**60S ribosomal protein L38 (XP_020922347.1) in Sus scrofa**

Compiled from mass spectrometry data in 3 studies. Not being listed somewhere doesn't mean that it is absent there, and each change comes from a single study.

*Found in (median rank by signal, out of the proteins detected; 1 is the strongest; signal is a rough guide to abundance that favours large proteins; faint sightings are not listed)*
  maxillary alveolar bone  no. 150 of 430 (1 study)
  muscle satellite cells  no. 390 of 2700 (1 study)
  mandibular alveolar bone  no. 160 of 400 (1 study)
  skeletal muscle  no. 960 of 2100 (1 study)
  skeletal muscle (thigh)  no. 1200 of 1700 (1 study)